== folD (Bifunctional protein FolD), Helicobacter pylori ==

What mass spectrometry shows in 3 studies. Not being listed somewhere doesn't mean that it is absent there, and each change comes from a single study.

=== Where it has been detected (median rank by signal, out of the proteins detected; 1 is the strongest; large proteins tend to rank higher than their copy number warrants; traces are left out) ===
• cultured cells — #380 of 1100 (3 studies, 320 to 670)

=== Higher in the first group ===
• trypsin shaving vs no trypsin, 10 min, unfixed cells — shaving supernatant of live Helicobacter pylori strain J99 cells — 2.7-fold (n=4)
• trypsin shaving vs no trypsin, 20 min, unfixed cells — shaving supernatant of live Helicobacter pylori strain J99 cells — 2.9-fold (n=4)
• trypsin shaving vs no trypsin, 30 min, unfixed cells — shaving supernatant of live Helicobacter pylori strain J99 cells — 2.1-fold (n=4)